**Cpne7 (Copine-7), Mus musculus**

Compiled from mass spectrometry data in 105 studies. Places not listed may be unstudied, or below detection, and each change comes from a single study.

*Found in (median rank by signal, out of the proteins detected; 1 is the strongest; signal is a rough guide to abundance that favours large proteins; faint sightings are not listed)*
  hippocampal CA pyramidal cell layer [#640 of 3800 (1 study)]
  cortical GFP-negative cells [#930 of 3900 (2 studies, 890 to 970)]
  dentate gyrus [#1300 of 4700 (1 study)]
  hippocampal neurons [#1800 of 7300 (2 studies, 1400 to 2200)]
  hippocampus [#1400 of 4300 (40 studies, middle half 1100 to 1700)]
  cultured hippocampal neurons [#1700 of 4400 (1 study)]
  thalamus [#2600 of 8800 (1 study)]
  cortical neurons [#2700 of 8600 (1 study)]
  dentate gyrus granule cell layer [#1800 of 3700 (1 study)]
  cerebral cortex [#2600 of 6500 (8 studies, middle half 2400 to 3200)]
  striatum [#2600 of 6100 (6 studies, 720 to 3000)]
  frontal cortex [#2700 of 5400 (2 studies, 2100 to 3400)]
  brain [#3100 of 6000 (28 studies, middle half 2200 to 3600)]
  nucleus accumbens [#3000 of 5400 (1 study)]
  hypothalamus [#3300 of 6300 (5 studies, 2000 to 4000)]
  prefrontal cortex [#3200 of 5500 (2 studies, 2600 to 3700)]
  midbrain [#3600 of 5100 (1 study)]
  retina [#4000 of 6100 (1 study)]
  cortex [#4200 of 6700 (1 study)]
  primary neurons [#5900 of 9200 (1 study)]

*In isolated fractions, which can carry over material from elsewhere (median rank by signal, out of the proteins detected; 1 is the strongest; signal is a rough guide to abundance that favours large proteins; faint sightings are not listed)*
  striatum, synaptosomes [#570 of 7800 (1 study)]
  brain, synaptoneurosomes [#710 of 4300 (1 study)]
  hippocampus, synaptosomes [#830 of 4800 (3 studies, 800 to 1600)]
  hippocampus, P2 membrane fraction [#810 of 2900 (1 study)]
  hippocampus, cytosol [#1700 of 7800 (1 study)]
  cerebral cortex, synaptosomes [#1400 of 4800 (1 study)]
  cerebral cortex, synaptoneurosomes [#2000 of 8600 (1 study)]

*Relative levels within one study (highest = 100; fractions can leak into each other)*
  brain 100, kidney 29, liver 28
  hippocampus 100, cerebral cortex 37
  brain 100, liver 14, kidney 12
  hippocampus 100, septum 89, striatum 56, olfactory bulb 40, down to tectum 29

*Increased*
  type 2 diabetes (DMSO vehicle) vs healthy control, in hippocampus of adult mice: 1.8× (n=4)

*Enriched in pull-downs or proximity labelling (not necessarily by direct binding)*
  APEX2 labeling vs APEX2-negative control, in streptavidin pull-downs from medial forebrain bundle of adult mice with APEX2 expressed in dopaminergic neurons: quantified only in MFB APEX2 (n=4)
  APEX2 labeling vs APEX2-negative control, in streptavidin pull-downs from striatum of adult mice with APEX2 expressed in dopaminergic neurons: quantified only in Str APEX2 (n=4)
  Anxa1-Cre APEX2 pull-down vs Cre-negative control, Lrrk2 G2019S vehicle, in streptavidin pull-downs of APEX2-biotinylated proteins from the striatum of adult mice with Anxa1-Cre-targeted dopamine axons: 9.2× (n=3)
  Anxa1-Cre APEX2 pull-down vs Cre-negative control, Lrrk2 G2019S vehicle, in streptavidin pull-downs of APEX2-biotinylated proteins from the substantia nigra pars compacta of adult mice with Anxa1-Cre-targeted dopamine neurons: 10× (n=3)
  APEX2 labeling vs APEX2-negative control, in streptavidin pull-downs from ventral midbrain of adult mice with APEX2 expressed in dopaminergic neurons: quantified only in VM APEX2 (n=4)

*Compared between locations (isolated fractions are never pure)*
  brain capillary fraction vs whole brain lysate, in Mus musculus: 3.7× lower (n=4)
  dentate gyrus granule cells vs CA pyramidal cells, in Mus musculus: 4.5× lower (n=2)
  cranial vs spinal motor neurons, both untreated at 0 h, in Mus musculus: 3.2× higher (n=2)
  hippocampus vs cerebral cortex, in Mus musculus: 2.9× higher (n=16)
  kidney vs brain, in Mus musculus: 3.5× lower (n=2)
  kidney vs brain, in Mus musculus: 8.5× lower (n=2)
  liver vs brain, in Mus musculus: 3.6× lower (n=2)
  liver vs brain, in Mus musculus: 7.3× lower (n=2)